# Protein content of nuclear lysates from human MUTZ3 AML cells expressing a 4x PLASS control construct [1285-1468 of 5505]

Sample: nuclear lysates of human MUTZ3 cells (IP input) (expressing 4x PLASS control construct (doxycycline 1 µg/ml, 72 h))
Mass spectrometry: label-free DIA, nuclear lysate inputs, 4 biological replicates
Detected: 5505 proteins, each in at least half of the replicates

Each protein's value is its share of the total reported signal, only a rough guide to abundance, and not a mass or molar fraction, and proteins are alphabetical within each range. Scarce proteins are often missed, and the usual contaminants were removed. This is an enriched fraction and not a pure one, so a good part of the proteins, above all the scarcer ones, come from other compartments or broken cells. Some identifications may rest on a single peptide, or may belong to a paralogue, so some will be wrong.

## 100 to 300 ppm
Sarcoplasmic/endoplasmic reticulum calcium ATPase 2 (ATP2A2); annotated in: endoplasmic reticulum and sarcoplasmic reticulum membrane
Chromodomain-helicase-DNA-binding protein 3 (CHD3); annotated in: nucleus and pml body
Clathrin heavy chain 1 (CLTC); annotated in: cytoplasmic vesicle membrane and membrane
Protein canopy homolog 3 (CNPY3); annotated in: endoplasmic reticulum
ATP-dependent RNA helicase DDX55 (DDX55); annotated in: nucleus and nucleoplasm
Death-inducer obliterator 1 (DIDO1); annotated in: cytoplasm and nucleus
EF-hand domain-containing protein D2 (EFHD2); annotated in: membrane raft
General transcription and DNA repair factor IIH helicase subunit XPD (ERCC2); annotated in: nucleus and cytoplasm
General transcription and DNA repair factor IIH helicase/translocase subunit XPB (ERCC3); annotated in: nucleus
Lysine-specific demethylase 3B (KDM3B); annotated in: nucleus
Methyl-CpG-binding protein 2 (MECP2); annotated in: nucleus
Large ribosomal subunit protein mL38 (MRPL38); annotated in: mitochondrion
Large ribosomal subunit protein mL50 (MRPL50); annotated in: mitochondrion
Unconventional myosin-Ig (MYO1G); annotated in: cell membrane and cell projection
NADH dehydrogenase [ubiquinone] iron-sulfur protein 4, mitochondrial (NDUFS4); annotated in: mitochondrion
Phosphatidylinositol 3-kinase regulatory subunit alpha (PIK3R1)
Plectin (PLEC); annotated in: cytoplasm and cytoskeleton
Ras-related protein Rab-1A (RAB1A); annotated in: Golgi and endoplasmic reticulum
Ras-related protein Rab-6A (RAB6A); annotated in: Golgi and cytoplasmic vesicle
Ras-related protein Rab-8A (RAB8A); annotated in: cell membrane and Golgi
Rho-associated protein kinase 2 (ROCK2); annotated in: cytoplasm and cell membrane
Adapter SH3BGRL (SH3BGRL); annotated in: cytoplasm and cytosol
Leucine-rich repeat protein SHOC-2 (SHOC2); annotated in: cytoplasm and nucleus
Cohesin subunit SA-1 (STAG1); annotated in: nucleus and chromosome
Serine/threonine-protein kinase 24 (STK24); annotated in: cytoplasm and nucleus
Transcription initiation factor TFIID subunit 4 (TAF4); annotated in: nucleus
TBC1 domain family member 10B (TBC1D10B); annotated in: cytoplasm and cell membrane
Targeting protein for Xklp2 (TPX2); annotated in: nucleus and cytoplasm
tRNA methyltransferase 10 homolog C (TRMT10C); annotated in: mitochondrion
Translocator protein (TSPO); annotated in: mitochondrion
Vesicle-associated membrane protein 8 (VAMP8); annotated in: lysosome and early endosome membrane
Vacuolar protein sorting-associated protein 29 (VPS29); annotated in: cytoplasm and membrane
WW domain-containing adapter protein with coiled-coil (WAC); annotated in: nucleus

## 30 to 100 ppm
Arf-GAP with coiled-coil, ANK repeat and PH domain-containing protein 2 (ACAP2); annotated in: cell membrane and endosome membrane
Allograft inflammatory factor 1 (AIF1); annotated in: cytoplasm and cytoskeleton
AH receptor-interacting protein (AIP); annotated in: cytoplasm
Anaphase-promoting complex subunit 7 (ANAPC7); annotated in: cytoplasm and cytoskeleton
Acidic leucine-rich nuclear phosphoprotein 32 family member E (ANP32E); annotated in: cytoplasm and nucleus
Annexin A4 (ANXA4); annotated in: zymogen granule membrane
AP-2 complex subunit mu (AP2M1); annotated in: cell membrane and membrane
AP-2 complex subunit sigma (AP2S1); annotated in: cell membrane and membrane
Aprataxin (APTX); annotated in: nucleus and nucleoplasm
AT-rich interactive domain-containing protein 2 (ARID2); annotated in: nucleus
Ataxin-10 (ATXN10); annotated in: cytoplasm and perinuclear region
B-cell CLL/lymphoma 7 protein family member C (BCL7C)
Mitochondrial chaperone BCS1 (BCS1L); annotated in: mitochondrion
BRI3-binding protein (BRI3BP); annotated in: mitochondrion
Protein BRICK1 (BRK1); annotated in: cytoplasm and cytoskeleton
BUD13 homolog (BUD13); annotated in: nucleus
18S rRNA (guanine-N(7))-methyltransferase (BUD23); annotated in: nucleus and nucleoplasm
Protein CBFA2T3 (CBFA2T3); annotated in: nucleus and nucleolus
Coiled-coil domain-containing protein 124 (CCDC124); annotated in: cytoplasm and cytoskeleton
Cyclin-H (CCNH); annotated in: nucleus
T-complex protein 1 subunit eta (CCT7); annotated in: cytoplasm
Cell division cycle protein 23 homolog (CDC23)
Cyclin-dependent kinase 11B (CDK11B); annotated in: cytoplasm and nucleus
Cadherin EGF LAG seven-pass G-type receptor 2 (CELSR2); annotated in: cell membrane
Centrin-2 (CETN2); annotated in: cytoplasm and cytoskeleton
Cilia- and flagella-associated protein 45 (CFAP45); annotated in: cytoplasm and cytoskeleton
Chromodomain-helicase-DNA-binding protein 8 (CHD8); annotated in: nucleus
Chromatin accessibility complex protein 1 (CHRAC1); annotated in: nucleus
Protein CMSS1 (CMSS1)
CCR4-NOT transcription complex subunit 1 (CNOT1); annotated in: cytoplasm and p-body
Cytochrome c oxidase assembly factor 3 homolog, mitochondrial (COA3); annotated in: mitochondrion
Coilin (COIL); annotated in: nucleus and cajal body
Cathepsin S (CTSS); annotated in: lysosome and secreted
Spliceosome-associated protein CWC27 homolog (CWC27); annotated in: nucleus
Cytochrome P450 11B2, mitochondrial (CYP11B2); annotated in: mitochondrion
Dolichyl-diphosphooligosaccharide--protein glycosyltransferase subunit DAD1 (DAD1); annotated in: endoplasmic reticulum
Death domain-associated protein 6 (DAXX); annotated in: cytoplasm and nucleus
ATP-dependent RNA helicase DDX24 (DDX24); annotated in: cytoplasm and nucleus
Dynamin-binding protein (DNMBP); annotated in: cytoplasm and Golgi
Protein Dr1 (DR1); annotated in: nucleus
D-aminoacyl-tRNA deacylase 1 (DTD1); annotated in: nucleus and cytoplasm
Transcriptional regulator ERG (ERG); annotated in: nucleus and cytoplasm
Endoplasmic reticulum metallopeptidase 1 (ERMP1); annotated in: endoplasmic reticulum
Ena/VASP-like protein (EVL); annotated in: cytoplasm and cytoskeleton
Peptidyl-prolyl cis-trans isomerase FKBP8 (FKBP8); annotated in: mitochondrion
Flavin-containing monooxygenase 5 (FMO5); annotated in: microsome membrane and endoplasmic reticulum
Stalled ribosome sensor GCN1 (GCN1); annotated in: cytoplasm
Glutamate-rich WD repeat-containing protein 1 (GRWD1); annotated in: nucleus and nucleolus
General transcription factor IIH subunit 2 (GTF2H2/GTF2H2C); annotated in: nucleus
Lymphoid-specific helicase (HELLS); annotated in: nucleus
HIRA-interacting protein 3 (HIRIP3); annotated in: nucleus
HMG domain-containing protein 4 (HMGXB4); annotated in: nucleus
E3 ubiquitin-protein ligase HUWE1 (HUWE1); annotated in: cytoplasm and nucleus
Integrator complex subunit 11 (INTS11); annotated in: nucleus and cytoplasm
Interferon regulatory factor 2-binding protein 1 (IRF2BP1); annotated in: nucleus
Kinesin-like protein KIFC1 (KIFC1); annotated in: nucleus and cytoplasm
Importin subunit alpha-1 (KPNA2); annotated in: cytoplasm and nucleus
Linker for activation of T-cells family member 2 (LAT2); annotated in: cell membrane
L-lactate dehydrogenase B chain (LDHB); annotated in: cytoplasm and mitochondrion
Inner nuclear membrane protein Man1 (LEMD3); annotated in: nucleus
RNA polymerase-associated protein LEO1 (LEO1); annotated in: nucleus
Leucine-rich repeat and calponin homology domain-containing protein 4 (LRCH4); annotated in: cell membrane
U6 snRNA-associated Sm-like protein LSm7 (LSM7); annotated in: nucleus
Mitotic spindle assembly checkpoint protein MAD2A (MAD2L1); annotated in: nucleus and chromosome
Microtubule-associated protein 1S (MAP1S); annotated in: nucleus and cytoplasm
Methyl-CpG-binding domain protein 3 (MBD3); annotated in: nucleus and chromosome
Mediator of RNA polymerase II transcription subunit 16 (MED16); annotated in: nucleus
Mediator of RNA polymerase II transcription subunit 25 (MED25); annotated in: nucleus
Methionine aminopeptidase 1 (METAP1); annotated in: cytoplasm
Calcium uptake protein 1, mitochondrial (MICU1); annotated in: mitochondrion
Mesoderm induction early response protein 1 (MIER1); annotated in: nucleus and cytoplasm
CDK-activating kinase assembly factor MAT1 (MNAT1); annotated in: nucleus
Mannosyl-oligosaccharide glucosidase (MOGS); annotated in: endoplasmic reticulum
Large ribosomal subunit protein uL13m (MRPL13); annotated in: mitochondrion
Large ribosomal subunit protein bL19m (MRPL19); annotated in: mitochondrion
Large ribosomal subunit protein bL20m (MRPL20); annotated in: mitochondrion
Large ribosomal subunit protein uL24m (MRPL24); annotated in: mitochondrion
Large ribosomal subunit protein mL45 (MRPL45); annotated in: mitochondrion
Large ribosomal subunit protein uL29m (MRPL47); annotated in: mitochondrion
Small ribosomal subunit protein uS15m (MRPS15); annotated in: mitochondrion
Small ribosomal subunit protein mS27 (MRPS27); annotated in: cytoplasm and mitochondrion
Small ribosomal subunit protein bS6m (MRPS6); annotated in: mitochondrion
Exosome RNA helicase MTR4 (MTREX); annotated in: nucleus and nucleoplasm
Myosin-9 (MYH9); annotated in: cytoplasm and cytoskeleton
Unconventional myosin-Ic (MYO1C); annotated in: cytoplasm and nucleus
Alpha-soluble NSF attachment protein (NAPA); annotated in: cell membrane
Condensin-2 complex subunit D3 (NCAPD3); annotated in: nucleus
NADH dehydrogenase [ubiquinone] 1 alpha subcomplex subunit 12 (NDUFA12); annotated in: mitochondrion
NADH-ubiquinone oxidoreductase 75 kDa subunit, mitochondrial (NDUFS1); annotated in: mitochondrion
NADH dehydrogenase [ubiquinone] iron-sulfur protein 6, mitochondrial (NDUFS6); annotated in: mitochondrion
NADH dehydrogenase [ubiquinone] flavoprotein 1, mitochondrial (NDUFV1); annotated in: mitochondrion
Negative elongation factor E (NELFE); annotated in: nucleus and chromosome
Notchless protein homolog 1 (NLE1); annotated in: nucleus and nucleolus
Glycylpeptide N-tetradecanoyltransferase 1 (NMT1); annotated in: cytoplasm and cytosol
Nurim (NRM); annotated in: nucleus
Cancer-related nucleoside-triphosphatase (NTPCR)
Nuclear pore complex protein Nup107 (NUP107); annotated in: nucleus and nuclear pore complex
ADP-ribose glycohydrolase OARD1 (OARD1); annotated in: nucleus and nucleoplasm
Origin recognition complex subunit 3 (ORC3); annotated in: nucleus and chromosome
Serine/threonine-protein kinase OSR1 (OXSR1); annotated in: cytoplasm
Protein disulfide-isomerase (P4HB); annotated in: endoplasmic reticulum and melanosome
Protein kinase C and casein kinase substrate in neurons protein 2 (PACSIN2); annotated in: cytoplasm and cytoskeleton
p21-activated protein kinase-interacting protein 1 (PAK1IP1); annotated in: nucleus and nucleolus
PAX3- and PAX7-binding protein 1 (PAXBP1); annotated in: nucleus
Phosphatidylinositol 4,5-bisphosphate 3-kinase catalytic subunit delta isoform (PIK3CD); annotated in: cytoplasm
Presequence protease, mitochondrial (PITRM1); annotated in: mitochondrion
Purine nucleoside phosphorylase (PNP); annotated in: cytoplasm
Protein O-glucosyltransferase 2 (POGLUT2); annotated in: endoplasmic reticulum
Proline-rich protein PRCC (PRCC); annotated in: nucleus
Polypyrimidine tract-binding protein 2 (PTBP2); annotated in: nucleus
Pyrroline-5-carboxylate reductase 2 (PYCR2); annotated in: cytoplasm and mitochondrion
Ras-related protein Rab-7b (RAB7B); annotated in: late endosome and lysosome
Ral GTPase-activating protein subunit beta (RALGAPB)
Large ribosomal subunit protein eL34 (RPL34); annotated in: cytoplasm and cytosol
Regulation of nuclear pre-mRNA domain-containing protein 2 (RPRD2)
Ribosomal RNA-processing protein 8 (RRP8); annotated in: nucleus and nucleolus
Isoform of Q5VWQ0, Lysine-specific demethylase 9 (RSBN1)
Vesicle-trafficking protein SEC22b (SEC22B); annotated in: endoplasmic reticulum and Golgi
Protein transport protein Sec61 subunit alpha isoform 1 (SEC61A1); annotated in: endoplasmic reticulum
Translocation protein SEC63 homolog (SEC63); annotated in: endoplasmic reticulum
Serine hydroxymethyltransferase, cytosolic (SHMT1); annotated in: cytoplasm
Mitochondrial glutamate carrier 1 (SLC25A22); annotated in: mitochondrion
Mitochondrial adenyl nucleotide antiporter SLC25A24 (SLC25A24); annotated in: mitochondrion
Mothers against decapentaplegic homolog 2 (SMAD2); annotated in: cytoplasm and nucleus
U4/U6.U5 small nuclear ribonucleoprotein 27 kDa protein (SNRNP27); annotated in: nucleus
Signal recognition particle subunit SRP54 (SRP54); annotated in: nucleus and cytoplasm
Signal recognition particle subunit SRP68 (SRP68); annotated in: cytoplasm and nucleus
Serrate RNA effector molecule homolog (SRRT); annotated in: nucleus and nucleoplasm
Serine-threonine kinase receptor-associated protein (STRAP); annotated in: cytoplasm and nucleus
Switch-associated protein 70 (SWAP70); annotated in: cytoplasm and cell membrane
Transferrin receptor protein 1 (TFRC); annotated in: cell membrane and melanosome
Cytotoxic granule associated RNA binding protein TIA1 (TIA1); annotated in: nucleus and cytoplasm
Tigger transposable element-derived protein 1 (TIGD1); annotated in: nucleus
Serine/threonine-protein kinase tousled-like 2 (TLK2); annotated in: nucleus and nucleoplasm
Transmembrane protein 70, mitochondrial (TMEM70); annotated in: mitochondrion
Transportin-1 (TNPO1); annotated in: cytoplasm and nucleus
Tropomyosin alpha-4 chain (TPM4); annotated in: cytoplasm and cytoskeleton
Transformer-2 protein homolog alpha (TRA2A); annotated in: nucleus
Tubulin beta-2A chain (TUBB2A); annotated in: cytoplasm and cytoskeleton
Ubiquitin-like domain-containing CTD phosphatase 1 (UBLCP1); annotated in: nucleus
Regulator of nonsense transcripts 1 (UPF1); annotated in: cytoplasm and p-body
Vacuolar protein sorting-associated protein 72 homolog (VPS72); annotated in: nucleus
WD repeat-containing protein 3 (WDR3); annotated in: nucleus and nucleolus
WD repeat-containing protein 43 (WDR43); annotated in: nucleus and nucleolus
DNA repair protein complementing XP-C cells (XPC); annotated in: nucleus and chromosome
YY1-associated factor 2 (YAF2); annotated in: nucleus
YEATS domain-containing protein 2 (YEATS2); annotated in: nucleus
Zinc finger C3HC-type protein 1 (ZC3HC1); annotated in: nucleus
Zinc finger RNA-binding protein (ZFR); annotated in: nucleus and cytoplasm
DBIRD complex subunit ZNF326 (ZNF326); annotated in: nucleus
Zinc finger protein 609 (ZNF609); annotated in: nucleus